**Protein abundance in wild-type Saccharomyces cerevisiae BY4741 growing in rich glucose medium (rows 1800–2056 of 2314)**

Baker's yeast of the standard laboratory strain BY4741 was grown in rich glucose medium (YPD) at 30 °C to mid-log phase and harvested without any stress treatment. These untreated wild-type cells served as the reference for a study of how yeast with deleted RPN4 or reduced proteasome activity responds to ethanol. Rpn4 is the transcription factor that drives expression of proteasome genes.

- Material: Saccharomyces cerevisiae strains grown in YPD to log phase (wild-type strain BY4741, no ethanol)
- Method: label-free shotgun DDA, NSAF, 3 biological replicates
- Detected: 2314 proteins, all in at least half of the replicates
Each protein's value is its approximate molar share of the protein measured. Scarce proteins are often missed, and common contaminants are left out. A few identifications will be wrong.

1800. FSH2 – Family of serine hydrolases 2	58 ppm, found in 2 of 3
1801. SNQ2 – Protein SNQ2	58 ppm
1802. DBP9 – ATP-dependent RNA helicase DBP9	57 ppm
1803. HEM14 – Protoporphyrinogen oxidase	57 ppm
1804. TRM2 – tRNA (uracil(54)-C(5))-methyltransferase	57 ppm
1805. MAK11 – Protein MAK11	57 ppm, found in 2 of 3
1806. GLG1 – Glycogenin-1	57 ppm, found in 2 of 3
1807. IFA38 – Very-long-chain 3-oxoacyl-CoA reductase	57 ppm
1808. PRS4 – Ribose-phosphate pyrophosphokinase 4	56 ppm, found in 2 of 3
1809. DPH2 – 2-(3-amino-3-carboxypropyl)histidine synthase subunit 2	56 ppm
1810. GCV1 – Aminomethyltransferase, mitochondrial	56 ppm
1811. GPA1 – Guanine nucleotide-binding protein alpha-1 subunit	56 ppm
1812. NPY1 – NAD-capped RNA hydrolase NPY1	56 ppm
1813. RPP1 – Ribonuclease P/MRP protein subunit RPP1	56 ppm, found in 2 of 3
1814. IOC4 – ISWI one complex protein 4	56 ppm
1815. DML1 – Protein DML1	56 ppm
1816. ERG4 – Delta(24(24(1)))-sterol reductase ERG4	56 ppm
1817. UBP10 – Ubiquitin carboxyl-terminal hydrolase 10	55 ppm
1818. PRI1 – DNA primase small subunit	55 ppm
1819. TPK1 – cAMP-dependent protein kinase type 1	55 ppm, found in 2 of 3
1820. SCW11 – Probable family 17 glucosidase SCW11	55 ppm
1821. MRPL1 – Large ribosomal subunit protein uL1m	55 ppm, found in 2 of 3
1822. MHP1 – MAP-homologous protein 1	55 ppm
1823. HAT1 – Histone acetyltransferase type B catalytic subunit	54 ppm, found in 2 of 3
1824. SOK2 – Protein SOK2	54 ppm
1825. HAP5 – Transcriptional activator HAP5	54 ppm, found in 2 of 3
1826. PMR1 – Calcium-transporting ATPase 1	54 ppm
1827. AIM3 – Altered inheritance of mitochondria protein 3	54 ppm
1828. UBC6 – Ubiquitin-conjugating enzyme E2 6	54 ppm, found in 2 of 3
1829. VTS1 – RNA-binding protein VTS1	54 ppm
1830. SLF1 – Protein SLF1	54 ppm
1831. COT1 – Vacuolar zinc transporter COT1	54 ppm
1832. RBS1 – RNA-binding suppressor of PAS kinase protein 1	54 ppm, found in 2 of 3
1833. TPO1 – Polyamine transporter 1	54 ppm
1834. RPN14 – 26S proteasome regulatory subunit RPN14	54 ppm
1835. RTG3 – Retrograde regulation protein 3	54 ppm
1836. SET5 – Histone-lysine N-methyltransferase SET5	53 ppm
1837. TOM71 – Protein TOM71	53 ppm
1838. MET7 – Folylpolyglutamate synthase	53 ppm
1839. ELP3 – Elongator complex protein 3	53 ppm
1840. TRM7 – tRNA (cytidine(32)/guanosine(34)-2'-O)-methyltransferase	53 ppm, found in 2 of 3
1841. MCD1 – Sister chromatid cohesion protein 1	53 ppm
1842. SNF1 – Carbon catabolite-derepressing protein kinase	53 ppm
1843. KEL3 – Kelch repeat-containing protein 3	53 ppm
1844. VMS1 – tRNA endonuclease VMS1	53 ppm
1845. ENA5 – Sodium/potassium exporting P-type ATPase 5	53 ppm
1846. NUS1 – Dehydrodolichyl diphosphate synthase complex subunit NUS1	53 ppm, found in 2 of 3
1847. CDC14 – Tyrosine-protein phosphatase CDC14	53 ppm
1848. SFH1 – Chromatin structure-remodeling complex subunit SFH1	53 ppm
1849. RCL1 – rRNA processing protein RCL1	53 ppm, found in 2 of 3
1850. SAP185 – SIT4-associating protein SAP185	52 ppm
1851. TGL1 – Sterol esterase TGL1	52 ppm
1852. MAM3 – Protein MAM3	52 ppm
1853. SIT4 – Serine/threonine-protein phosphatase PP1-1	52 ppm, found in 2 of 3
1854. SGN1 – RNA-binding protein SGN1	51 ppm, found in 2 of 3
1855. UTP11 – U3 small nucleolar RNA-associated protein 11	51 ppm, found in 2 of 3
1856. NAF1 – H/ACA ribonucleoprotein complex non-core subunit NAF1	51 ppm
1857. CAB3 – Coenzyme A biosynthesis protein 3	51 ppm
1858. GCV2 – Glycine dehydrogenase (decarboxylating), mitochondrial	51 ppm
1859. SDH2 – Succinate dehydrogenase [ubiquinone] iron-sulfur subunit, mitochondrial	51 ppm, found in 2 of 3
1860. CDC9 – DNA ligase 1	51 ppm
1861. APL5 – AP-3 complex subunit delta	51 ppm
1862. PTI1 – Protein PTI1	51 ppm
1863. PHO2 – Regulatory protein PHO2	51 ppm
1864. CDC50 – Phospholipid-transporting ATPase accessory subunit CDC50	51 ppm
1865. UTP23 – rRNA-processing protein UTP23	51 ppm, found in 2 of 3
1866. FAD1 – Flavin adenine dinucleotide synthase	51 ppm, found in 2 of 3
1867. HMG1 – 3-hydroxy-3-methylglutaryl-coenzyme A reductase 1	50 ppm
1868. CCL1 – Cyclin CCL1	50 ppm
1869. BCH1 – Protein BCH1	50 ppm
1870. TY2B-DR2 – Transposon Ty2-DR2 Gag-Pol polyprotein	50 ppm
1871. ABD1 – mRNA cap guanine-N(7) methyltransferase	50 ppm, found in 2 of 3
1872. PXR1 – Protein PXR1	50 ppm, found in 2 of 3
1873. MYO5 – Myosin-5	50 ppm
1874. BDH1 – (R,R)-butanediol dehydrogenase	50 ppm, found in 2 of 3
1875. HOC1 – Putative glycosyltransferase HOC1	50 ppm
1876. STH1 – Nuclear protein STH1/NPS1	50 ppm
1877. GCD10 – tRNA (adenine(58)-N(1))-methyltransferase non-catalytic subunit TRM6	50 ppm
1878. IES1 – Ino eighty subunit 1	50 ppm
1879. DBP10 – ATP-dependent RNA helicase DBP10	50 ppm
1880. RRP6 – Exosome complex exonuclease RRP6	50 ppm
1881. JJJ1 – J protein JJJ1	50 ppm
1882. SUM1 – Suppressor of mar1-1 protein	50 ppm
1883. HIS5 – Histidinol-phosphate aminotransferase	50 ppm, found in 2 of 3
1884. ADD66 – Proteasome assembly chaperone 2	49 ppm, found in 2 of 3
1885. GIN4 – Serine/threonine-protein kinase GIN4	49 ppm
1886. OPI1 – Transcriptional repressor OPI1	49 ppm
1887. DAM1 – DASH complex subunit DAM1	49 ppm, found in 2 of 3
1888. PPN1 – Endopolyphosphatase	49 ppm
1889. RIM21 – pH-response regulator protein palH/RIM21	49 ppm
1890. NVJ2 – Nucleus-vacuole junction protein 2	49 ppm
1891. PMT2 – Dolichyl-phosphate-mannose--protein mannosyltransferase 2	48 ppm
1892. GYP7 – GTPase-activating protein GYP7	48 ppm
1893. MDH2 – Malate dehydrogenase, cytoplasmic	48 ppm, found in 2 of 3
1894. POL12 – DNA polymerase alpha subunit B	48 ppm
1895. APL2 – AP-1 complex subunit beta-1	48 ppm
1896. NIT2 – Deaminated glutathione amidase	48 ppm, found in 2 of 3
1897. TFA2 – Transcription initiation factor IIE subunit beta	48 ppm, found in 2 of 3
1898. TDA1 – Serine/threonine-protein kinase TDA1	48 ppm, found in 2 of 3
1899. YER152C – Uncharacterized protein YER152C	48 ppm, found in 2 of 3
1900. PTA1 – Pre-tRNA-processing protein PTA1	48 ppm
1901. SWI6 – Regulatory protein SWI6	48 ppm
1902. MGR1 – Mitochondrial inner membrane i-AAA protease supercomplex subunit MGR1	47 ppm
1903. HSE1 – Class E vacuolar protein-sorting machinery protein HSE1	47 ppm
1904. LAC1 – Ceramide synthase LAC1	47 ppm
1905. PIB2 – Glutamine sensor PIB2	47 ppm
1906. PEA2 – Protein PEA2	47 ppm
1907. CDC53 – Cell division control protein 53	47 ppm
1908. SIP5 – Protein SIP5	47 ppm, found in 2 of 3
1909. MNN11 – Probable alpha-1,6-mannosyltransferase MNN11	47 ppm
1910. DOT6 – Transcriptional regulatory protein DOT6	47 ppm
1911. DFG5 – Mannan endo-1,6-alpha-mannosidase DFG5	47 ppm
1912. PDR12 – ATP-dependent permease PDR12	47 ppm
1913. ARP5 – Actin-related protein 5	47 ppm
1914. GAL83 – SNF1 protein kinase subunit beta-3	47 ppm, found in 2 of 3
1915. MRPS35 – Small ribosomal subunit protein mS45	46 ppm, found in 2 of 3
1916. CDC55 – Protein phosphatase PP2A regulatory subunit B	46 ppm
1917. PAP1 – Poly(A) polymerase	46 ppm
1918. SWP1 – Dolichyl-diphosphooligosaccharide--protein glycosyltransferase subunit SWP1	46 ppm, found in 2 of 3
1919. ERJ5 – ER-localized J domain-containing protein 5	46 ppm, found in 2 of 3
1920. GDT1 – Divalent cation/proton antiporter GDT1	46 ppm, found in 2 of 3
1921. PIN4 – RNA-binding protein PIN4	46 ppm
1922. SGD1 – Suppressor of glycerol defect protein 1	46 ppm
1923. SYO1 – Synchronized import protein 1	46 ppm
1924. CUS1 – Cold sensitive U2 snRNA suppressor 1	45 ppm
1925. LCB4 – Sphingoid long chain base kinase 4	45 ppm
1926. UTP10 – U3 small nucleolar RNA-associated protein 10	45 ppm
1927. RUP1 – UBA domain-containing protein RUP1	45 ppm
1928. RKM1 – Ribosomal lysine N-methyltransferase 1	45 ppm
1929. PDE2 – 3',5'-cyclic-nucleotide phosphodiesterase 2	45 ppm, found in 2 of 3
1930. GYL1 – Probable GTPase-activating protein GYL1	45 ppm
1931. DBP6 – ATP-dependent RNA helicase DBP6	45 ppm
1932. ZRC1 – Vacuolar zinc transporter ZRC1	45 ppm
1933. APL4 – AP-1 complex subunit gamma-1	45 ppm
1934. SVL3 – Styryl dye vacuolar localization protein 3	45 ppm
1935. MSC3 – Meiotic sister-chromatid recombination protein 3	44 ppm
1936. UBP1 – Ubiquitin carboxyl-terminal hydrolase 1	44 ppm
1937. MDJ1 – DnaJ homolog 1, mitochondrial	44 ppm
1938. HEH2 – Inner nuclear membrane protein HEH2	44 ppm
1939. RHO4 – GTP-binding protein RHO4	44 ppm, found in 2 of 3
1940. ODC2 – Mitochondrial 2-oxodicarboxylate carrier 2	44 ppm, found in 2 of 3
1941. PTR2 – Peptide transporter PTR2	44 ppm
1942. IPI3 – Pre-rRNA-processing protein IPI3	44 ppm
1943. SDS23 – Protein SDS23	44 ppm
1944. TSC13 – Very-long-chain enoyl-CoA reductase	44 ppm, found in 2 of 3
1945. AIM46 – Altered inheritance of mitochondria protein 46, mitochondrial	44 ppm, found in 2 of 3
1946. WHI3 – Protein WHI3	44 ppm
1947. HEL2 – E3 ubiquitin-protein ligase HEL2	44 ppm
1948. AVT1 – Vacuolar amino acid transporter 1	44 ppm
1949. LEC1 – PX domain-containing protein LEC1	44 ppm
1950. MNN1 – Alpha-1,3-mannosyltransferase MNN1	43 ppm
1951. MRPL40 – Large ribosomal subunit protein uL24m	43 ppm, found in 2 of 3
1952. PAH1 – Phosphatidic acid phosphohydrolase 1	43 ppm
1953. FHL1 – Pre-rRNA-processing protein FHL1	43 ppm
1954. YHM2 – Citrate/oxoglutarate carrier protein	43 ppm, found in 2 of 3
1955. YCF1 – Metal resistance protein YCF1	43 ppm
1956. NDI1 – Rotenone-insensitive NADH-ubiquinone oxidoreductase, mitochondrial	43 ppm, found in 2 of 3
1957. CIT2 – Citrate synthase, peroxisomal	43 ppm
1958. SKG6 – Protein SKG6	43 ppm
1959. MRN1 – RNA-binding protein MRN1	43 ppm
1960. SEY1 – Protein SEY1	43 ppm
1961. SEC12 – Guanine nucleotide-exchange factor SEC12	43 ppm, found in 2 of 3
1962. AOS1 – DNA damage tolerance protein RHC31	43 ppm, found in 2 of 3
1963. PTC5 – [Pyruvate dehydrogenase [acetyl-transferring]]-phosphatase 1, mitochondrial	42 ppm
1964. TSC10 – 3-ketodihydrosphingosine reductase TSC10	42 ppm, found in 2 of 3
1965. PHO86 – Inorganic phosphate transporter PHO86	42 ppm, found in 2 of 3
1966. CTI6 – Histone deacetylase complex subunit CTI6	42 ppm
1967. RQT4 – RQC trigger complex subunit RQT4	42 ppm
1968. ATG42 – Vacuolar serine-type carboxypeptidase ATG42	42 ppm
1969. YPR089W – Dilute domain-containing protein YPR089W	42 ppm
1970. MED1 – Mediator of RNA polymerase II transcription subunit 1	42 ppm
1971. CCR4 – CCR4-Not complex 3'-5'-exoribonuclease subunit Ccr4	42 ppm
1972. DSE4 – Glucan endo-1,3-beta-D-glucosidase 1	42 ppm
1973. HAA1 – Transcriptional activator HAA1	42 ppm
1974. DIP5 – Dicarboxylic amino acid permease	42 ppm
1975. PRS2 – Ribose-phosphate pyrophosphokinase 2	41 ppm, found in 2 of 3
1976. RSM24 – Small ribosomal subunit protein mS35	41 ppm, found in 2 of 3
1977. MSS51 – Protein MSS51, mitochondrial	41 ppm, found in 2 of 3
1978. YJU3 – Monoglyceride lipase	41 ppm, found in 2 of 3
1979. TFA1 – Transcription initiation factor IIE subunit alpha	41 ppm
1980. CTF4 – DNA polymerase alpha-binding protein	41 ppm
1981. JIP5 – WD repeat-containing protein JIP5	41 ppm, found in 2 of 3
1982. HPR1 – THO complex subunit HPR1	41 ppm
1983. MEX67 – mRNA export factor MEX67	41 ppm, found in 2 of 3
1984. OSM1 – Fumarate reductase 2	41 ppm, found in 2 of 3
1985. GCD2 – Translation initiation factor eIF2B subunit delta	41 ppm
1986. SNF4 – 5'-AMP-activated protein kinase subunit gamma	41 ppm, found in 2 of 3
1987. RSC9 – Chromatin structure-remodeling complex subunit RSC9	41 ppm
1988. IXR1 – Intrastrand cross-link recognition protein	41 ppm
1989. WHI2 – Growth regulation protein	41 ppm
1990. DOM34 – Protein DOM34	40 ppm, found in 2 of 3
1991. CUE3 – RQC trigger complex subunit CUE3	40 ppm
1992. ALG9 – Alpha-1,2-mannosyltransferase ALG9	40 ppm
1993. PIG2 – GSY2-interacting protein PIG2	40 ppm
1994. ERG5 – C-22 sterol desaturase ERG5	40 ppm
1995. SKT5 – Chitin synthase regulator SKT5	40 ppm
1996. FRA1 – Putative Xaa-Pro aminopeptidase FRA1	40 ppm
1997. SAC7 – GTPase-activating protein SAC7	40 ppm
1998. SMC3 – Structural maintenance of chromosomes protein 3	40 ppm
1999. ECM16 – Probable ATP-dependent RNA helicase DHR1	40 ppm
2000. PSD1 – Phosphatidylserine decarboxylase proenzyme 1, mitochondrial	40 ppm
2001. AVL9 – Late secretory pathway protein AVL9	39 ppm
2002. SLT2 – Mitogen-activated protein kinase SLT2/MPK1	39 ppm, found in 2 of 3
2003. SDH1 – Succinate dehydrogenase [ubiquinone] flavoprotein subunit, mitochondrial	39 ppm, found in 2 of 3
2004. UTP25 – U3 small nucleolar RNA-associated protein 25	39 ppm
2005. ELO3 – Fatty acid elongase 3	39 ppm, found in 2 of 3
2006. UBP2 – Ubiquitin carboxyl-terminal hydrolase 2	39 ppm
2007. PPM1 – Leucine carboxyl methyltransferase 1	39 ppm, found in 2 of 3
2008. RPC82 – DNA-directed RNA polymerase III subunit RPC3	39 ppm, found in 2 of 3
2009. LCB1 – Serine palmitoyltransferase 1	39 ppm, found in 2 of 3
2010. ECM29 – Proteasome component ECM29	39 ppm
2011. NMD5 – Nonsense-mediated mRNA decay protein 5	39 ppm
2012. CRZ1 – Transcriptional regulator CRZ1	39 ppm
2013. RCM1 – 25S rRNA (cytosine(2278)-C(5))-methyltransferase	39 ppm, found in 2 of 3
2014. APL6 – AP-3 complex subunit beta	39 ppm
2015. SET3 – SET domain-containing protein 3	38 ppm
2016. DIP2 – U3 small nucleolar RNA-associated protein 12	38 ppm
2017. BIM1 – Protein BIM1	38 ppm, found in 2 of 3
2018. TIP41 – Type 2A phosphatase activator TIP41	38 ppm, found in 2 of 3
2019. YKL100C – Probable intramembrane protease YKL100C	38 ppm, found in 2 of 3
2020. REX3 – RNA exonuclease 3	38 ppm, found in 2 of 3
2021. MCT1 – Malonyl CoA-acyl carrier protein transacylase, mitochondrial	38 ppm, found in 2 of 3
2022. OST3 – Dolichyl-diphosphooligosaccharide--protein glycosyltransferase subunit 3	38 ppm, found in 2 of 3
2023. SPC110 – Spindle pole body component 110	38 ppm
2024. KAE1 – tRNA N6-adenosine threonylcarbamoyltransferase	38 ppm, found in 2 of 3
2025. RSN1 – Uncharacterized protein RSN1	37 ppm
2026. RIX7 – Ribosome biogenesis ATPase RIX7	37 ppm
2027. YFH7 – ATP-dependent kinase YFH7	37 ppm, found in 2 of 3
2028. ATG7 – Ubiquitin-like modifier-activating enzyme ATG7	37 ppm
2029. SIF2 – SIR4-interacting protein SIF2	37 ppm
2030. EFM1 – Protein-lysine N-methyltransferase EFM1	37 ppm
2031. TCB2 – Tricalbin-2	37 ppm
2032. EMW1 – Essential for maintenance of the cell wall protein 1	37 ppm
2033. OSH2 – Oxysterol-binding protein homolog 2	36 ppm
2034. PBS2 – MAP kinase kinase PBS2	36 ppm
2035. YLR460C – Uncharacterized protein YLR460C	36 ppm, found in 2 of 3
2036. EDC3 – Enhancer of mRNA-decapping protein 3	36 ppm
2037. VPS17 – Vacuolar protein sorting-associated protein 17	36 ppm
2038. SKN1 – Beta-glucan synthesis-associated protein SKN1	36 ppm, found in 2 of 3
2039. AKL1 – Serine/threonine-protein kinase AKL1	36 ppm
2040. RIM11 – Serine/threonine-protein kinase RIM11/MSD1	36 ppm, found in 2 of 3
2041. YTA12 – Mitochondrial inner membrane m-AAA protease component YTA12	36 ppm
2042. ARE1 – Sterol O-acyltransferase 1	35 ppm
2043. TAP42 – Type 2A phosphatase-associated protein 42	35 ppm, found in 2 of 3
2044. YAK1 – Dual specificity protein kinase YAK1	35 ppm
2045. ROK1 – ATP-dependent RNA helicase ROK1	35 ppm
2046. UBP12 – Ubiquitin carboxyl-terminal hydrolase 12	35 ppm
2047. GPA2 – Guanine nucleotide-binding protein alpha-2 subunit	35 ppm, found in 2 of 3
2048. TPO2 – Polyamine transporter 2	35 ppm
2049. TRM44 – tRNA (uracil-O(2)-)-methyltransferase	35 ppm
2050. MAD1 – Spindle assembly checkpoint component MAD1	35 ppm
2051. SET2 – Histone-lysine N-methyltransferase, H3 lysine-36 specific	35 ppm
2052. RCO1 – Transcriptional regulatory protein RCO1	35 ppm
2053. GIP3 – GLC7-interacting protein 3	35 ppm
2054. TRP4 – Anthranilate phosphoribosyltransferase	35 ppm, found in 2 of 3
2055. HOT1 – High-osmolarity-induced transcription protein 1	35 ppm
2056. RSC3 – Chromatin structure-remodeling complex protein RSC3	34 ppm